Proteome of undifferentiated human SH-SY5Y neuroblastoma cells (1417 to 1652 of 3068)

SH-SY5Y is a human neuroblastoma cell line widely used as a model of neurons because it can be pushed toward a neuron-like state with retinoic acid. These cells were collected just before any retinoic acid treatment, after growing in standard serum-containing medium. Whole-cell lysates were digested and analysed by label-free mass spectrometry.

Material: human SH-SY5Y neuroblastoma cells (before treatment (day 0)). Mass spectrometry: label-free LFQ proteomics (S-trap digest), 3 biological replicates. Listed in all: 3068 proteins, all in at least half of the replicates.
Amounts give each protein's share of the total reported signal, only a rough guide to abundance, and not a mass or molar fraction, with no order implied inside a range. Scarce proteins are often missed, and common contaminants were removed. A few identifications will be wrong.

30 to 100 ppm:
ATP-binding cassette sub-family F member 2 (ABCF2); Very long-chain specific acyl-CoA dehydrogenase, mitochondrial (ACADVL); Actin-related protein 10 (ACTR10); Alpha-adducin (ADD1); Adenylosuccinate lyase (ADSL); Acylglycerol kinase, mitochondrial (AGK); Axin interactor, dorsalization-associated protein (AIDA); A-kinase anchor protein 12 (AKAP12); Aflatoxin B1 aldehyde reductase member 2 (AKR7A2/AKR7L/AKR7A3); RAC-gamma serine/threonine-protein kinase (AKT3); Alpha-aminoadipic semialdehyde dehydrogenase (ALDH7A1); Fructose-bisphosphate aldolase C (ALDOC); Ankyrin-2 (ANK2); AP-1 complex subunit gamma-1 (AP1G1); AP-2 complex subunit alpha-2 (AP2A2); AP-2 complex subunit sigma (AP2S1); Rho GTPase-activating protein 35 (ARHGAP35); AT-rich interactive domain-containing protein 1A (ARID1A); ATPase family AAA domain-containing protein 3B (ATAD3B).
Copper transport protein ATOX1 (ATOX1); Endoplasmic reticulum transmembrane helix translocase (ATP13A1); V-type proton ATPase subunit C 1 (ATP6V1C1); Copper-transporting ATPase 1 (ATP7A/ATP7B); Transcriptional regulator ATRX (ATRX); B-cell CLL/lymphoma 7 protein family member A (BCL7A); BH3-interacting domain death agonist (BID); Lys-63-specific deubiquitinase BRCC36 (BRCC3); 18S rRNA (guanine-N(7))-methyltransferase (BUD23); Protein BUD31 homolog (BUD31); eIF5-mimic protein 1 (BZW2); Histone-arginine methyltransferase CARM1 (CARM1); Cysteine--tRNA ligase, cytoplasmic (CARS1); PAT complex subunit CCDC47 (CCDC47); Cyclin-dependent kinase 11B (CDK11B/CDK11A/PTK6); Cyclin-dependent kinase 6 (CDK6); MICOS complex subunit MIC19 (CHCHD3); UMP-CMP kinase (CMPK1); 2',3'-cyclic-nucleotide 3'-phosphodiesterase (CNP).
COP9 signalosome complex subunit 4 (COPS4); COP9 signalosome complex subunit 8 (COPS8); Ubiquinone biosynthesis monooxygenase COQ6, mitochondrial (COQ6); Cytochrome c oxidase assembly protein COX20, mitochondrial (COX20); Cytochrome c oxidase subunit 5B, mitochondrial (COX5B); Crk-like protein (CRKL); Cleavage stimulation factor subunit 1 (CSTF1); Cleavage stimulation factor subunit 2 (CSTF2); L-xylulose reductase (DCXR); ATP-dependent RNA helicase DDX24 (DDX24); Probable ATP-dependent RNA helicase DDX47 (DDX47); 2,4-dienoyl-CoA reductase [(3E)-enoyl-CoA-producing], mitochondrial (DECR1); Dehydrogenase/reductase SDR family member 7 (DHRS7); Dihydrolipoyllysine-residue acetyltransferase component of pyruvate dehydrogenase complex, mitochondrial (DLAT); DnaJ homolog subfamily C member 7 (DNAJC7); 5-hydroxymethyl-dUMP N-hydrolase (DNPH1); Dedicator of cytokinesis protein 7 (DOCK7); Enhancer of mRNA-decapping protein 4 (EDC4); Translation initiation factor eIF2B subunit delta (EIF2B4).
Ribosomal RNA small subunit methyltransferase NEP1 (EMG1); Endoplasmic reticulum-Golgi intermediate compartment protein 1 (ERGIC1); Erlin-2 (ERLIN2); Exosome complex component RRP40 (EXOSC3); Exosome complex component RRP41 (EXOSC4); Acyl-CoA 6-desaturase (FADS2); FAS-associated factor 2 (FAF2); Fanconi anemia group I protein (FANCI); Peptidyl-prolyl cis-trans isomerase FKBP10 (FKBP10); Peptidyl-prolyl cis-trans isomerase FKBP2 (FKBP2); Flotillin-1 (FLOT1); pre-rRNA 2'-O-ribose RNA methyltransferase FTSJ3 (FTSJ3); RNA-binding protein FXR2 (FXR2); Transcriptional repressor p66-beta (GATAD2B); Gem-associated protein 5 (GEMIN5); Elongation factor G, mitochondrial (GFM1); Glutamine--fructose-6-phosphate aminotransferase [isomerizing] 1 (GFPT1/GFPT2); COP9 signalosome complex subunit 1 (GPS1); GrpE protein homolog 1, mitochondrial (GRPEL1).
G-rich sequence factor 1 (GRSF1); Glutathione S-transferase Mu 2 (GSTM2); General transcription factor IIF subunit 2 (GTF2F2); General transcription factor 3C polypeptide 5 (GTF3C5); Guanylate kinase (GUK1); Histone deacetylase 1 (HDAC1); Haloacid dehalogenase-like hydrolase domain-containing protein 2 (HDHD2); Haloacid dehalogenase-like hydrolase domain-containing 5 (HDHD5); HEAT repeat-containing protein 1 (HEATR1); Protein Hikeshi (HIKESHI); Adenosine 5'-monophosphoramidase HINT2 (HINT2); Signal peptide peptidase (HM13); Histone PARylation factor 1 (HPF1); Very-long-chain 3-oxoacyl-CoA reductase (HSD17B12); Protein Red (IK); Inositol 1,4,5-trisphosphate-gated calcium channel ITPR3 (ITPR3); Kinesin-like protein KIF11 (KIF11); Kinesin-like protein KIF2A (KIF2A); Importin subunit alpha-7 (KPNA6/KPNA5).
Lipid droplet-associated hydrolase (LDAH); LIM domain-containing protein 2 (LIMD2); Protein LSM14 homolog B (LSM14B); U6 snRNA-associated Sm-like protein LSm7 (LSM7); Lanosterol synthase (LSS); Luc7-like protein 3 (LUC7L3); Acyl-protein thioesterase 1 (LYPLA1); Microtubule-associated protein 1S (MAP1S); Dual specificity mitogen-activated protein kinase kinase 1 (MAP2K1); Dual specificity mitogen-activated protein kinase kinase 6 (MAP2K6); Mitogen-activated protein kinase 3 (MAPK3); Microtubule-associated protein tau (MAPT); Myc-associated zinc finger protein (MAZ); Methionine aminopeptidase 1 (METAP1); Microfibrillar-associated protein 1 (MFAP1); Mannosyl-oligosaccharide glucosidase (MOGS); Double-strand break repair protein MRE11 (MRE11); Large ribosomal subunit protein bL27m (MRPL27); Large ribosomal subunit protein mL66 (MRPS18A).
Small ribosomal subunit protein mS23 (MRPS23); Small ribosomal subunit protein mS25 (MRPS25); Metastasis-associated protein MTA1 (MTA1); Protein LYRIC (MTDH); Exosome RNA helicase MTR4 (MTREX); Asparaginyl-tRNA synthetase (NARS2); RNA cytidine acetyltransferase (NAT10); Condensin complex subunit 3 (NCAPG); Nuclear cap-binding protein subunit 2 (NCBP2); BOS complex subunit NCLN (NCLN); NADH dehydrogenase [ubiquinone] 1 alpha subcomplex subunit 13 (NDUFA13); NADH dehydrogenase [ubiquinone] 1 alpha subcomplex subunit 8 (NDUFA8); NADH dehydrogenase [ubiquinone] 1 beta subcomplex subunit 3 (NDUFB3); Neudesin (NENF); Na(+)/H(+) exchange regulatory cofactor NHE-RF1 (NHERF1); NIF3-like protein 1 (NIF3L1); Glycylpeptide N-tetradecanoyltransferase 1 (NMT1/NMT2); Nucleolar complex protein 4 homolog (NOC4L); Polynucleotide 5'-hydroxyl-kinase NOL9 (NOL9).
Nuclear protein localization protein 4 homolog (NPLOC4); Vesicle-fusing ATPase (NSF); 5'-nucleotidase domain-containing protein 2 (NT5DC2); NudC domain-containing protein 3 (NUDCD3); Nuclear pore complex protein Nup107 (NUP107); Nuclear pore complex protein Nup133 (NUP133); Nuclear pore complex protein Nup155 (NUP155); Nuclear pore complex protein Nup50 (NUP50); Nuclear pore complex protein Nup93 (NUP93); Nuclear pore complex protein Nup98-Nup96 (NUP98); UDP-N-acetylglucosamine--peptide N-acetylglucosaminyltransferase 110 kDa subunit (OGT); Dynamin-like GTPase OPA1, mitochondrial (OPA1); Succinyl-CoA:3-ketoacid coenzyme A transferase 1, mitochondrial (OXCT1/OXCT2); Bifunctional 3'-phosphoadenosine 5'-phosphosulfate synthase 1 (PAPSS1); Lymphokine-activated killer T-cell-originated protein kinase (PBK); Procollagen C-endopeptidase enhancer 1 (PCOLCE); Prenylcysteine oxidase 1 (PCYOX1); Programmed cell death protein 5 (PDCD5); Protein pelota homolog (PELO).
Phosphopentomutase (PGM2); Paired mesoderm homeobox protein 2B (PHOX2B/RAX2/PRRX1/…); Phospholipase A-2-activating protein (PLAA); 1-phosphatidylinositol 4,5-bisphosphate phosphodiesterase gamma-1 (PLCG1); Plectin (PLEC); Perilipin-3 (PLIN3); Mitochondrial-processing peptidase subunit beta (PMPCB); RNA-binding protein PNO1 (PNO1); Pyridoxine-5'-phosphate oxidase (PNPO); Peptidyl-prolyl cis-trans isomerase-like 3 (PPIL3); Neurabin-2 (PPP1R9B); Serine/threonine-protein phosphatase 2A 56 kDa regulatory subunit epsilon isoform (PPP2R5E); Serine/threonine-protein phosphatase 4 catalytic subunit (PPP4C); Polyglutamine-binding protein 1 (PQBP1); Lysosomal Pro-X carboxypeptidase (PRCP); cAMP-dependent protein kinase catalytic subunit beta (PRKACB); 26S proteasome non-ATPase regulatory subunit 9 (PSMD9); PSME3-interacting protein (PSME3IP1); Phosphoserine phosphatase (PSPH).
Tyrosine-protein phosphatase non-receptor type 1 (PTPN1); Ran-binding protein 3 (RANBP3); Rap1 GTPase-GDP dissociation stimulator 1 (RAP1GDS1); Retinoblastoma-associated protein (RB1); RNA-binding protein 12 (RBM12); RNA-binding protein 28 (RBM28); Retinol dehydrogenase 11 (RDH11); Replication factor C subunit 4 (RFC4); Replication factor C subunit 5 (RFC5); E3 ubiquitin-protein ligase RING1 (RING1); Ribonuclease inhibitor (RNH1); mRNA cap guanine-N(7) methyltransferase (RNMT); Aminopeptidase B (RNPEP); Ribosome production factor 2 homolog (RPF2); RNA transcription, translation and transport factor protein (RTRAF); RUS family member 1 (RUSF1); Sorting and assembly machinery component 50 homolog (SAMM50); U4/U6.U5 tri-snRNP-associated protein 1 (SART1); Protein SCO1 homolog, mitochondrial (SCO1).
Succinate dehydrogenase [ubiquinone] flavoprotein subunit, mitochondrial (SDHA); Signal peptidase complex catalytic subunit SEC11A (SEC11A/SEC11B); Septin-5 (SEPTIN5); SH3 domain-binding glutamic acid-rich-like protein 3 (SH3BGRL3); SH3 and PX domain-containing protein 2B (SH3PXD2B); Superkiller complex protein 3 (SKIC3); Superkiller complex protein 8 (SKIC8); Neutral amino acid transporter B(0) (SLC1A5); Mitochondrial dicarboxylate carrier (SLC25A10); SAFB-like transcription modulator (SLTM); SWI/SNF-related matrix-associated actin-dependent regulator of chromatin subfamily E member 1 (SMARCE1); SNW domain-containing protein 1 (SNW1); Sorting nexin-1 (SNX1); Sorting nexin-6 (SNX6/SNX32); C-Jun-amino-terminal kinase-interacting protein 4 (SPAG9); Signal recognition particle receptor subunit beta (SRPRB); Double-stranded RNA-binding protein Staufen homolog 1 (STAU1); Striatin (STRN); Succinate--CoA ligase [ADP-forming] subunit beta, mitochondrial (SUCLA2).
Transcription elongation factor SPT5 (SUPT5H); Symplekin (SYMPK); Transgelin-3 (TAGLN3); Transducin beta-like protein 3 (TBL3); TRPM8 channel-associated factor 1 (TCAF1); Telomeric repeat-binding factor 2-interacting protein 1 (TERF2IP); Testin (TES); Thimet oligopeptidase (THOP1); Triokinase/FMN cyclase (TKFC); Transmembrane 9 superfamily member 2 (TM9SF2); Torsin-1A-interacting protein 1 (TOR1AIP1); TP53-binding protein 1 (TP53BP1); Tripartite motif-containing protein 2 (TRIM2); tRNA (adenine(58)-N(1))-methyltransferase non-catalytic subunit TRM6 (TRMT6); Pre-rRNA-processing protein TSR1 homolog (TSR1); Tubulin--tyrosine ligase-like protein 12 (TTLL12); Ubiquitin-conjugating enzyme E2 T (UBE2T); E3 UFM1-protein ligase 1 (UFL1); Cytochrome b-c1 complex subunit Rieske, mitochondrial (UQCRFS1/UQCRFS1P1).
Uroporphyrinogen decarboxylase (UROD); Ubiquitin carboxyl-terminal hydrolase 39 (USP39); U3 small nucleolar RNA-associated protein 4 homolog (UTP4); WW domain-binding protein 11 (WBP11); WD repeat-containing protein 18 (WDR18); WD repeat-containing protein 82 (WDR82); Pre-mRNA-splicing factor SYF1 (XAB2); Exportin-7 (XPO7).